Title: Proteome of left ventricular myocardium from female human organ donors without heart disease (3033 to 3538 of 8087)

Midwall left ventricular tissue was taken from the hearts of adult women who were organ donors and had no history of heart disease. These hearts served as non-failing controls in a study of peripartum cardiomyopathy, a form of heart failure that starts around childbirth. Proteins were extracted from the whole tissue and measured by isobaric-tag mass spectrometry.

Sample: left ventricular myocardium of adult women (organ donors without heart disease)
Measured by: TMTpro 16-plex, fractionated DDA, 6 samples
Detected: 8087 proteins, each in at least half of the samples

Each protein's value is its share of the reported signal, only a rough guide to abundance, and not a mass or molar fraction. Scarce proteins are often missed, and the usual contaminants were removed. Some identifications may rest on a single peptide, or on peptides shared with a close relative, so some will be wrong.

gene	name	abundance (ppm)
UBQLN2	Ubiquilin-2	33
IGFALS	Insulin-like growth factor-binding protein complex acid labile subunit	33
PXMP2	Peroxisomal membrane protein 2	33
CEBPZOS	Protein CEBPZOS	33
DDX24	ATP-dependent RNA helicase DDX24	33
CD46	Membrane cofactor protein	33
MRPL48	Large ribosomal subunit protein mL48	33
COMMD10	COMM domain-containing protein 10	33
TAP2	Antigen peptide transporter 2	33
TRAPPC6B	Trafficking protein particle complex subunit 6B	33
SLC27A2	Long-chain fatty acid transport protein 2	33
DDX23	Probable ATP-dependent RNA helicase DDX23	33
HECTD3	E3 ubiquitin-protein ligase HECTD3	33
BRCC3	Lys-63-specific deubiquitinase BRCC36	33
GCLM	Glutamate--cysteine ligase regulatory subunit	33
NECTIN2	Nectin-2	33
IKBKG	NF-kappa-B essential modulator	33
TSPAN11	Tetraspanin-11	33
FITM2	Acyl-coenzyme A diphosphatase FITM2	33
DKK3	Dickkopf-related protein 3	33
SCPEP1	Retinoid-inducible serine carboxypeptidase	33
LYRM9	LYR motif-containing protein 9	33
NUP107	Nuclear pore complex protein Nup107	33
PSME3	Proteasome activator complex subunit 3	32
VCPIP1	Deubiquitinating protein VCPIP1	32
NAA25	N-alpha-acetyltransferase 25, NatB auxiliary subunit	32
CELF1	CUGBP Elav-like family member 1	32
TBL2	Transducin beta-like protein 2	32
MRPL10	Large ribosomal subunit protein uL10m	32
KYAT3	Kynurenine--oxoglutarate transaminase 3	32
COX15	Heme A synthase COX15	32
TRMU	Mitochondrial tRNA-specific 2-thiouridylase 1	32
ERH	Enhancer of rudimentary homolog	32
PLBD2	Putative phospholipase B-like 2	32
MTFMT	Methionyl-tRNA formyltransferase, mitochondrial	32
TRAFD1	TRAF-type zinc finger domain-containing protein 1	32
SNX12	Sorting nexin-12	32
TXLNA	Alpha-taxilin	32
DNAJB12	DnaJ homolog subfamily B member 12	32
GABARAPL1	Gamma-aminobutyric acid receptor-associated protein-like 1	32
PACSIN1	Protein kinase C and casein kinase substrate in neurons protein 1	32
CRYBG3	Very large A-kinase anchor protein	32
UBA5	Ubiquitin-like modifier-activating enzyme 5	32
ALYREF	THO complex subunit 4	32
SLC3A2	Amino acid transporter heavy chain SLC3A2	32
DPH6	Diphthine--ammonia ligase	32
LMF2	Lipase maturation factor 2	32
RER1	Protein RER1	32
TM9SF3	Transmembrane 9 superfamily member 3	32
CMAS	N-acylneuraminate cytidylyltransferase	32
GALNT2	Polypeptide N-acetylgalactosaminyltransferase 2	32
CAV3	Caveolin-3	32
ITGB2	Integrin beta-2	32
TMEM205	Transmembrane protein 205	32
SLC20A2	Sodium-dependent phosphate transporter 2	32
FNBP1	Formin-binding protein 1	32
KCMF1	E3 ubiquitin-protein ligase KCMF1	32
NUDT5	ADP-sugar pyrophosphatase	32
RPS10	Small ribosomal subunit protein eS10	32
RPIA	Ribose-5-phosphate isomerase	32
ENTPD1	Ectonucleoside triphosphate diphosphohydrolase 1	32
RCC1	Regulator of chromosome condensation	32
CD99L2	CD99 antigen-like protein 2	32
FYTTD1	UAP56-interacting factor	32
FLYWCH2	FLYWCH family member 2	32
SELENOW	Selenoprotein W	32
ODR4	Protein odr-4 homolog	32
PI4K2A	Phosphatidylinositol 4-kinase type 2-alpha	31
ECE1	Endothelin-converting enzyme 1	31
FNBP1L	Formin-binding protein 1-like	31
NUB1	NEDD8 ultimate buster 1	31
PLA2G2A	Phospholipase A2, membrane associated	31
TRAPPC12	Trafficking protein particle complex subunit 12	31
U2SURP	U2 snRNP-associated SURP motif-containing protein	31
STARD13	StAR-related lipid transfer protein 13	31
DCUN1D1	DCN1-like protein 1	31
NUP54	Nucleoporin p54	31
TRIM32	E3 ubiquitin-protein ligase TRIM32	31
C4orf54	Uncharacterized protein C4orf54	31
COG2	Conserved oligomeric Golgi complex subunit 2	31
UBE2R2	Ubiquitin-conjugating enzyme E2 R2	31
FUCA1	Tissue alpha-L-fucosidase	31
TMSB4X	Thymosin beta-4	31
NRDC	Nardilysin	31
DAZAP1	DAZ-associated protein 1	31
BST2	Bone marrow stromal antigen 2	31
P4HA2	Prolyl 4-hydroxylase subunit alpha-2	31
MPP1	55 kDa erythrocyte membrane protein	31
RAI14	Ankycorbin	31
DOCK5	Dedicator of cytokinesis protein 5	31
PAFAH1B3	Platelet-activating factor acetylhydrolase IB subunit alpha1	31
POFUT2	GDP-fucose protein O-fucosyltransferase 2	31
PCDH7	Protocadherin-7	31
PABPN1	Polyadenylate-binding protein 2	31
NFKB2	Nuclear factor NF-kappa-B p100 subunit	31
NME2	Nucleoside diphosphate kinase B	31
ZRANB2	Zinc finger Ran-binding domain-containing protein 2	31
FKBP10	Peptidyl-prolyl cis-trans isomerase FKBP10	31
CBX3	Chromobox protein homolog 3	31
ABLIM2	Actin-binding LIM protein 2	31
UFSP2	Ufm1-specific protease 2	31
TNNI3K	Serine/threonine-protein kinase TNNI3K	31
APOL1	Apolipoprotein L1	31
KRT8	Keratin, type II cytoskeletal 8	31
ANO6	Anoctamin-6	31
KPNA1	Importin subunit alpha-5	31
DYNLL2	Dynein light chain 2, cytoplasmic	31
PCID2	PCI domain-containing protein 2	31
TBC1D9B	TBC1 domain family member 9B	31
ARHGAP35	Rho GTPase-activating protein 35	31
NECAP2	Adaptin ear-binding coat-associated protein 2	31
PON2	Serum paraoxonase/arylesterase 2	31
RABGEF1	Rab5 GDP/GTP exchange factor	31
IGSF8	Immunoglobulin superfamily member 8	31
ERLEC1	Endoplasmic reticulum lectin 1	31
RPL26	Large ribosomal subunit protein uL24	31
GATAD2B	Transcriptional repressor p66-beta	31
PPP2R5E	Serine/threonine-protein phosphatase 2A 56 kDa regulatory subunit epsilon isoform	31
DYNLL1	Dynein light chain 1, cytoplasmic	31
ERI3	ERI1 exoribonuclease 3	31
COX11	Cytochrome c oxidase assembly protein COX11, mitochondrial	31
NUFIP2	FMR1-interacting protein NUFIP2	31
SQSTM1	Sequestosome-1	31
LSM14B	Protein LSM14 homolog B	31
GEMIN5	Gem-associated protein 5	31
DCAKD	Dephospho-CoA kinase domain-containing protein	31
CLEC16A	Protein CLEC16A	30
CCDC88A	Girdin	30
ATRN	Attractin	30
TACC1	Transforming acidic coiled-coil-containing protein 1	30
AGO1	Protein argonaute-1	30
DAB2IP	Disabled homolog 2-interacting protein	30
SNX18	Sorting nexin-18	30
SRA1	Steroid receptor RNA activator 1	30
MRPL18	Large ribosomal subunit protein uL18m	30
CNPY3	Protein canopy homolog 3	30
PDE4DIP	Myomegalin	30
RRAD	GTP-binding protein RAD	30
VPS16	Vacuolar protein sorting-associated protein 16 homolog	30
RETREG1	Reticulophagy regulator 1	30
ST3GAL5	Lactosylceramide alpha-2,3-sialyltransferase	30
FAM3C	Protein FAM3C	30
SDSL	Serine dehydratase-like	30
ATP8B3	Phospholipid-transporting ATPase IK	30
COG4	Conserved oligomeric Golgi complex subunit 4	30
WDR26	WD repeat-containing protein 26	30
WIPI1	WD repeat domain phosphoinositide-interacting protein 1	30
PRORP	Mitochondrial ribonuclease P catalytic subunit	30
SLC25A42	Mitochondrial coenzyme A transporter SLC25A42	30
ATP6V1F	V-type proton ATPase subunit F	30
GNB2	Guanine nucleotide-binding protein G(I)/G(S)/G(T) subunit beta-2	30
PBDC1	Protein PBDC1	30
GLRX2	Glutaredoxin-2, mitochondrial	30
ARMC10	Armadillo repeat-containing protein 10	30
PIK3C2A	Phosphatidylinositol 4-phosphate 3-kinase C2 domain-containing subunit alpha	30
RASAL2	Ras GTPase-activating protein nGAP	30
C4A	Complement C4-A	30
THEM4	Acyl-coenzyme A thioesterase THEM4	30
PPP3CA	Protein phosphatase 3 catalytic subunit alpha	30
CISD2	CDGSH iron-sulfur domain-containing protein 2	30
TIGAR	Fructose-2,6-bisphosphatase TIGAR	30
SUMO3	Small ubiquitin-related modifier 3	30
EPB41L1	Band 4.1-like protein 1	30
PIP4K2A	Phosphatidylinositol 5-phosphate 4-kinase type-2 alpha	30
CNPY2	Protein canopy homolog 2	30
VSIR	V-type immunoglobulin domain-containing suppressor of T-cell activation	30
TMEM63B	Mechanosensitive cation channel TMEM63B	30
SLC12A4	Solute carrier family 12 member 4	30
COG7	Conserved oligomeric Golgi complex subunit 7	30
NUP58	Nucleoporin p58/p45	30
GNB4	Guanine nucleotide-binding protein subunit beta-4	30
GIPC1	PDZ domain-containing protein GIPC1	30
CPB2	Carboxypeptidase B2	30
PIR	Pirin	30
COX6A2	Cytochrome c oxidase subunit 6A2, mitochondrial	30
CCDC25	Coiled-coil domain-containing protein 25	29
UBLCP1	Ubiquitin-like domain-containing CTD phosphatase 1	29
MAGT1	Dolichyl-diphosphooligosaccharide--protein glycosyltransferase subunit MAGT1	29
MYDGF	Myeloid-derived growth factor	29
PTMS	Parathymosin	29
PPP1R1A	Protein phosphatase 1 regulatory subunit 1A	29
IGLV3-19	Immunoglobulin lambda variable 3-19	29
GUF1	Translation factor GUF1, mitochondrial	29
LSM8	U6 snRNA-associated Sm-like protein LSm8	29
TH	Tyrosine 3-monooxygenase	29
FUCA2	Plasma alpha-L-fucosidase	29
SLC2A4	Solute carrier family 2, facilitated glucose transporter member 4	29
TMPO		29
MRPS17	Small ribosomal subunit protein uS17m	29
HACD3	Very-long-chain (3R)-3-hydroxyacyl-CoA dehydratase 3	29
CPTP	Ceramide-1-phosphate transfer protein	29
HYI	Putative hydroxypyruvate isomerase	29
RPL29	Large ribosomal subunit protein eL29	29
COG3	Conserved oligomeric Golgi complex subunit 3	29
CDIPT	CDP-diacylglycerol--inositol 3-phosphatidyltransferase	29
PPP2R5C	Serine/threonine-protein phosphatase 2A 56 kDa regulatory subunit gamma isoform	29
PLEKHO2	Pleckstrin homology domain-containing family O member 2	29
GOLPH3	Golgi phosphoprotein 3	29
SCYL1	N-terminal kinase-like protein	29
WDFY1	WD repeat and FYVE domain-containing protein 1	29
TMEM141	Transmembrane protein 141	29
BCAS2	Pre-mRNA-splicing factor SPF27	29
ZNF622	Cytoplasmic 60S subunit biogenesis factor ZNF622	29
SNRPD1	Small nuclear ribonucleoprotein Sm D1	29
NEDD8	Ubiquitin-like protein NEDD8	29
WBP11	WW domain-binding protein 11	29
AKT2	RAC-beta serine/threonine-protein kinase	29
ADAM17	Disintegrin and metalloproteinase domain-containing protein 17	29
RAB8A	Ras-related protein Rab-8A	29
TM9SF4	Transmembrane 9 superfamily member 4	29
RALB	Ras-related protein Ral-B	29
OVCA2	Esterase OVCA2	29
WDSUB1	WD repeat, SAM and U-box domain-containing protein 1	29
PCNP	PEST proteolytic signal-containing nuclear protein	29
VSNL1	Visinin-like protein 1	29
GRAMD4	GRAM domain-containing protein 4	29
L3HYPDH	Trans-3-hydroxy-L-proline dehydratase	29
RNF40	E3 ubiquitin-protein ligase BRE1B	29
CTNNBL1	Beta-catenin-like protein 1	29
CTSA	Lysosomal protective protein	29
C1QB	Complement C1q subcomponent subunit B	29
ARHGEF1	Rho guanine nucleotide exchange factor 1	29
ATP2B1	Plasma membrane calcium-transporting ATPase 1	29
TNPO3	Transportin-3	29
SMARCA5	SWI/SNF-related matrix-associated actin-dependent regulator of chromatin subfamily A member 5	29
RPL22	Large ribosomal subunit protein eL22	29
HMGB1	High mobility group protein B1	29
VWA1	von Willebrand factor A domain-containing protein 1	28
GCAT	2-amino-3-ketobutyrate coenzyme A ligase, mitochondrial	28
SSH3	Protein phosphatase Slingshot homolog 3	28
GRK2	Beta-adrenergic receptor kinase 1	28
PPTC7	Protein phosphatase PTC7 homolog	28
MRPL41	Large ribosomal subunit protein mL41	28
SRSF5	Serine/arginine-rich splicing factor 5	28
ANP32B	Acidic leucine-rich nuclear phosphoprotein 32 family member B	28
FAM177A1	Protein FAM177A1	28
PRRC2A	Protein PRRC2A	28
MTUS1	Microtubule-associated tumor suppressor 1	28
VIPAS39	Spermatogenesis-defective protein 39 homolog	28
MRPL21	Large ribosomal subunit protein bL21m	28
TFB2M	Dimethyladenosine transferase 2, mitochondrial	28
ELP3	Elongator complex protein 3	28
PRPF3	U4/U6 small nuclear ribonucleoprotein Prp3	28
NTPCR	Cancer-related nucleoside-triphosphatase	28
SAFB2	Scaffold attachment factor B2	28
MNDA	Myeloid cell nuclear differentiation antigen	28
PET100	Protein PET100 homolog, mitochondrial	28
TSC1	Hamartin	28
TRIM16	Tripartite motif-containing protein 16	28
RBCK1	RanBP-type and C3HC4-type zinc finger-containing protein 1	28
NF1	Neurofibromin	28
RABL6	Rab-like protein 6	28
EIF4E3	Eukaryotic translation initiation factor 4E type 3	28
PRRC1	Protein PRRC1	28
ILKAP	Integrin-linked kinase-associated serine/threonine phosphatase 2C	28
GALE	UDP-glucose 4-epimerase	28
SSC5D	Soluble scavenger receptor cysteine-rich domain-containing protein SSC5D	28
HYPK	Huntingtin-interacting protein K	28
MTREX	Exosome RNA helicase MTR4	28
PARD3	Partitioning defective 3 homolog	28
PRKACB	cAMP-dependent protein kinase catalytic subunit beta	28
STAM2	Signal transducing adapter molecule 2	28
ASCC3	Activating signal cointegrator 1 complex subunit 3	28
PLVAP	Plasmalemma vesicle-associated protein	28
RAP1GDS1	Rap1 GTPase-GDP dissociation stimulator 1	28
CDC42EP4	Cdc42 effector protein 4	28
SF3A2	Splicing factor 3A subunit 2	28
PC	Pyruvate carboxylase, mitochondrial	28
SH3GL1	Endophilin-A2	28
EIF2B1	Translation initiation factor eIF2B subunit alpha	28
APOM	Apolipoprotein M	27
UNG	Uracil-DNA glycosylase	27
ARHGEF10	Rho guanine nucleotide exchange factor 10	27
NDUFAF8	NADH dehydrogenase [ubiquinone] 1 alpha subcomplex assembly factor 8	27
GGA1	ADP-ribosylation factor-binding protein GGA1	27
PLCD3	1-phosphatidylinositol 4,5-bisphosphate phosphodiesterase delta-3	27
FOCAD	Focadhesin	27
RFK	Riboflavin kinase	27
DPY30	Protein dpy-30 homolog	27
SLAIN2	SLAIN motif-containing protein 2	27
AAMP	Angio-associated migratory cell protein	27
RILPL1	RILP-like protein 1	27
ZC3H7A	Zinc finger CCCH domain-containing protein 7A	27
DPH5	Diphthine methyl ester synthase	27
TATDN3	Deoxyribonuclease TATDN3	27
PCTP	Phosphatidylcholine transfer protein	27
LMTK2	Serine/threonine-protein kinase LMTK2	27
ABHD5	1-acylglycerol-3-phosphate O-acyltransferase ABHD5	27
SELENOP	Selenoprotein P	27
RPS27A	Ubiquitin-ribosomal protein eS31 fusion protein	27
USP39	Ubiquitin carboxyl-terminal hydrolase 39	27
CPA3	Mast cell carboxypeptidase A	27
OSGEP	tRNA N6-adenosine threonylcarbamoyltransferase	27
SART1	U4/U6.U5 tri-snRNP-associated protein 1	27
ATG16L1	Autophagy-related protein 16-1	27
PEF1	Peflin	27
GLYR1	Cytokine-like nuclear factor N-PAC	27
CC2D1B	Coiled-coil and C2 domain-containing protein 1B	27
YTHDF3	YTH domain-containing family protein 3	27
OTUD4	OTU domain-containing protein 4	27
ELANE	Neutrophil elastase	27
SNX27	Sorting nexin-27	27
RGS3	Regulator of G-protein signaling 3	27
RAB4A	Ras-related protein Rab-4A	27
TRIM63	E3 ubiquitin-protein ligase TRIM63	27
POLR2E	DNA-directed RNA polymerases I, II, and III subunit RPABC1	27
LRRC39	Leucine-rich repeat-containing protein 39	27
TEFM	Transcription elongation factor, mitochondrial	27
MTNAP1	Mitochondrial nucleoid-associated protein 1	27
DNAJC5	DnaJ homolog subfamily C member 5	27
RINT1	RAD50-interacting protein 1	27
WWTR1	WW domain-containing transcription regulator protein 1	27
ENPEP	Glutamyl aminopeptidase	27
TMEM70	Transmembrane protein 70, mitochondrial	27
PLXNA1	Plexin-A1	27
ATP13A1	Endoplasmic reticulum transmembrane helix translocase	27
VTI1A	Vesicle transport through interaction with t-SNAREs homolog 1A	27
JPH1	Junctophilin-1	27
MX1	Interferon-induced GTP-binding protein Mx1	27
MTA1	Metastasis-associated protein MTA1	27
RELCH	RAB11-binding protein RELCH	27
ZNF638	Zinc finger protein 638	27
TAOK1	Serine/threonine-protein kinase TAO1	27
MRPS12	Small ribosomal subunit protein uS12m	27
LAMTOR4	Ragulator complex protein LAMTOR4	26
NFIA	Nuclear factor 1 A-type	26
DDRGK1	DDRGK domain-containing protein 1	26
ADCY6	Adenylate cyclase type 6	26
TNRC6B	Trinucleotide repeat-containing gene 6B protein	26
SCO2	Protein SCO2 homolog, mitochondrial	26
ARF6	ADP-ribosylation factor 6	26
HLA-C	HLA class I histocompatibility antigen, C alpha chain	26
VSIG4	V-set and immunoglobulin domain-containing protein 4	26
STX5	Syntaxin-5	26
RNF181	E3 ubiquitin-protein ligase RNF181	26
PKN1	Serine/threonine-protein kinase N1	26
KIF1B	Kinesin-like protein KIF1B	26
VPS26B	Vacuolar protein sorting-associated protein 26B	26
PPM1L	Protein phosphatase 1L	26
MAD1L1	Mitotic spindle assembly checkpoint protein MAD1	26
ADAM10	Disintegrin and metalloproteinase domain-containing protein 10	26
IFIT5	Interferon-induced protein with tetratricopeptide repeats 5	26
PCNT	Pericentrin	26
MOCS2		26
INMT	Indolethylamine N-methyltransferase	26
SAA2	Serum amyloid A-2 protein	26
CAMK2G	Calcium/calmodulin-dependent protein kinase type II subunit gamma	26
PTRH2	Peptidyl-tRNA hydrolase 2, mitochondrial	26
VAMP5	Vesicle-associated membrane protein 5	26
ACP6	Lysophosphatidic acid phosphatase type 6	26
RNF14	E3 ubiquitin-protein ligase RNF14	26
GABARAPL2	Gamma-aminobutyric acid receptor-associated protein-like 2	26
UBR7	Putative E3 ubiquitin-protein ligase UBR7	26
DNAJC30	DnaJ homolog subfamily C member 30, mitochondrial	26
RWDD1	RWD domain-containing protein 1	26
RBKS	Ribokinase	26
MFAP4	Microfibril-associated glycoprotein 4	26
TOP2B	DNA topoisomerase 2-beta	26
GFUS	GDP-L-fucose synthase	26
EFHD2	EF-hand domain-containing protein D2	26
MICU1	Calcium uptake protein 1, mitochondrial	26
RAF1	RAF proto-oncogene serine/threonine-protein kinase	26
ABCB1	ATP-dependent translocase ABCB1	26
PEAK1	Inactive tyrosine-protein kinase PEAK1	26
SET	Protein SET	26
SDHAF3	Succinate dehydrogenase assembly factor 3, mitochondrial	26
RAD21	Double-strand-break repair protein rad21 homolog	26
QTRT1	Queuine tRNA-ribosyltransferase catalytic subunit 1	26
GBA2	Non-lysosomal glucosylceramidase	26
TMTC3	Protein O-mannosyl-transferase TMTC3	26
CTSH	Pro-cathepsin H	26
PKIA	cAMP-dependent protein kinase inhibitor alpha	26
XPO4	Exportin-4	26
NDUFA4L2	NADH dehydrogenase [ubiquinone] 1 alpha subcomplex subunit 4-like 2	26
ABRA	Actin-binding Rho-activating protein	26
RBSN	Rabenosyn-5	26
MYCBP2	E3 ubiquitin-protein ligase MYCBP2	26
GNPAT	Dihydroxyacetone phosphate acyltransferase	26
TESC	Calcineurin B homologous protein 3	26
C19orf25	UPF0449 protein C19orf25	26
FGGY	FGGY carbohydrate kinase domain-containing protein	26
PLXDC2	Plexin domain-containing protein 2	26
STRIP2	Striatin-interacting protein 2	26
ARFGEF1	Brefeldin A-inhibited guanine nucleotide-exchange protein 1	26
DCTPP1	dCTP pyrophosphatase 1	26
ACE2	Angiotensin-converting enzyme 2	26
ELMOD2	ELMO domain-containing protein 2	26
STK38	Serine/threonine-protein kinase 38	26
TMED7	Transmembrane emp24 domain-containing protein 7	25
SLC25A22	Mitochondrial glutamate carrier 1	25
QRSL1	Glutamyl-tRNA(Gln) amidotransferase subunit A, mitochondrial	25
AP3S1	AP-3 complex subunit sigma-1	25
XIAP	E3 ubiquitin-protein ligase XIAP	25
COPZ1	Coatomer subunit zeta-1	25
JAM3	Junctional adhesion molecule C	25
NGLY1	Peptide-N(4)-(N-acetyl-beta-glucosaminyl)asparagine amidase	25
DGUOK	Deoxyguanosine kinase, mitochondrial	25
PHLDB2	Pleckstrin homology-like domain family B member 2	25
HTT	Huntingtin	25
NUP205	Nuclear pore complex protein Nup205	25
DLGAP4	Disks large-associated protein 4	25
SNTB1	Beta-1-syntrophin	25
COG1	Conserved oligomeric Golgi complex subunit 1	25
TUBGCP3	Gamma-tubulin complex component 3	25
AP2S1	AP-2 complex subunit sigma	25
PDXDC1	Pyridoxal-dependent decarboxylase domain-containing protein 1	25
PDCD4	Programmed cell death protein 4	25
XRCC4	DNA repair protein XRCC4	25
NCK1	SH2/SH3 adapter protein NCK1	25
SCYL2	SCY1-like protein 2	25
CTSC	Dipeptidyl peptidase 1	25
EOGT	EGF domain-specific O-linked N-acetylglucosamine transferase	25
WDR48	WD repeat-containing protein 48	25
CRYZL1	Quinone oxidoreductase-like protein 1	25
ATG4B	Cysteine protease ATG4B	25
TAMM41	Phosphatidate cytidylyltransferase, mitochondrial	25
MTRF1L	Peptide chain release factor 1-like, mitochondrial	25
GGPS1	Geranylgeranyl pyrophosphate synthase	25
LANCL2	LanC-like protein 2	25
MASP1	Mannan-binding lectin serine protease 1	25
RPA2	Replication protein A 32 kDa subunit	25
NUP62	Nuclear pore glycoprotein p62	25
SEPHS2	Selenide, water dikinase 2	25
HPCAL1	Hippocalcin-like protein 1	25
AIF1	Allograft inflammatory factor 1	25
KIAA1191	Putative monooxygenase p33MONOX	25
AHNAK2	Protein AHNAK2	25
SLC2A1	Solute carrier family 2, facilitated glucose transporter member 1	25
MYO6	Unconventional myosin-VI	25
TMA7	Translation machinery-associated protein 7	25
TPD52	Tumor protein D52	25
TERF2IP	Telomeric repeat-binding factor 2-interacting protein 1	25
ATP6V0D1	V-type proton ATPase subunit d 1	25
TAPBP	Tapasin	25
NCK2	Cytoplasmic protein NCK2	25
WDR18	WD repeat-containing protein 18	25
CDKN2C	Cyclin-dependent kinase 4 inhibitor C	25
ALG2	Alpha-1,3/1,6-mannosyltransferase ALG2	25
NUP155	Nuclear pore complex protein Nup155	25
AKR1C3	Aldo-keto reductase family 1 member C3	25
ARF5	ADP-ribosylation factor 5	25
LMOD1	Leiomodin-1	25
CHTOP	Chromatin target of PRMT1 protein	25
TAPT1	Transmembrane anterior posterior transformation protein 1 homolog	25
TP53RK	EKC/KEOPS complex subunit TP53RK	25
ARRB1	Beta-arrestin-1	25
POLR2I	DNA-directed RNA polymerase II subunit RPB9	25
FBL	rRNA 2'-O-methyltransferase fibrillarin	25
TOMM7	Mitochondrial import receptor subunit TOM7 homolog	25
ANKRD17	Ankyrin repeat domain-containing protein 17	24
PSME4	Proteasome activator complex subunit 4	24
TRIM21	E3 ubiquitin-protein ligase TRIM21	24
TMEM223	Transmembrane protein 223	24
CUEDC2	CUE domain-containing protein 2	24
MCM3	DNA replication licensing factor MCM3	24
CFD	Complement factor D	24
CDC34	Ubiquitin-conjugating enzyme E2 R1	24
RAB5C	Ras-related protein Rab-5C	24
SPCS3	Signal peptidase complex subunit 3	24
NEMF	Ribosome quality control complex subunit NEMF	24
GGCX	Vitamin K-dependent gamma-carboxylase	24
CSRP2	Cysteine and glycine-rich protein 2	24
RB1CC1	RB1-inducible coiled-coil protein 1	24
NDST1	Bifunctional heparan sulfate N-deacetylase/N-sulfotransferase 1	24
RRP12	RRP12-like protein	24
SRRM1	Serine/arginine repetitive matrix protein 1	24
ZPR1	Zinc finger protein ZPR1	24
OLFML1	Olfactomedin-like protein 1	24
DNASE2	Deoxyribonuclease-2-alpha	24
GCC2	GRIP and coiled-coil domain-containing protein 2	24
PIK3C3	Phosphatidylinositol 3-kinase catalytic subunit type 3	24
EFNB1	Ephrin-B1	24
SETD9	SET domain-containing protein 9	24
RPAP3	RNA polymerase II-associated protein 3	24
COX18	Cytochrome c oxidase assembly protein COX18, mitochondrial	24
PIGS	GPI-anchor transamidase component PIGS	24
GPRIN3	G protein-regulated inducer of neurite outgrowth 3	24
RALGAPA1	Ral GTPase-activating protein subunit alpha-1	24
SNX17	Sorting nexin-17	24
CASKIN2	Caskin-2	24
USP25	Ubiquitin carboxyl-terminal hydrolase 25	24
CSTF2T	Cleavage stimulation factor subunit 2 tau variant	24
ATG7	Ubiquitin-like modifier-activating enzyme ATG7	24
ARFIP1	Arfaptin-1	24
PLPP3	Phospholipid phosphatase 3	24
MYEF2	Myelin expression factor 2	24
FOXRED1	FAD-dependent oxidoreductase domain-containing protein 1	24
NF2	Merlin	24
TRMT112	Multifunctional methyltransferase subunit TRM112-like protein	24
RCHY1	RING finger and CHY zinc finger domain-containing protein 1	24
ELMO2	Engulfment and cell motility protein 2	24
TRAPPC10	Trafficking protein particle complex subunit 10	24
TMEM38B	Trimeric intracellular cation channel type B	24
TRUB1	Pseudouridylate synthase TRUB1	24
FMNL3	Formin-like protein 3	24
MFAP2	Microfibrillar-associated protein 2	24
MROH1	Maestro heat-like repeat-containing protein family member 1	24
SPRYD7	SPRY domain-containing protein 7	24
ARMC8	Armadillo repeat-containing protein 8	24
CASK	Peripheral plasma membrane protein CASK	24
DERL1	Derlin-1	24
PRPF4	U4/U6 small nuclear ribonucleoprotein Prp4	24
TRAPPC9	Trafficking protein particle complex subunit 9	24
RNF213	E3 ubiquitin-protein ligase RNF213	23
RIPOR1	Rho family-interacting cell polarization regulator 1	23
GMDS	GDP-mannose 4,6 dehydratase	23